== atpA – V-type ATP synthase alpha chain, Clostridioides difficile ==

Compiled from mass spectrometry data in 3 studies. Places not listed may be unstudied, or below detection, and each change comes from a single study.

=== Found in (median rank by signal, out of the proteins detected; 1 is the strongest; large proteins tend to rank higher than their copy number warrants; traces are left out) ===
- cultured cells — rank 150 of 1600 (3 studies, 140 to 350)
- cultured cells (Clostridioides difficile with Agathobacter rectalis) — rank 910 of 1700 (1 study)

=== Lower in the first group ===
- Clostridioides difficile 630 grown anaerobically in mGAM medium | co-culture with Agathobacter rectalis vs mono-culture | 3.9× (n=4)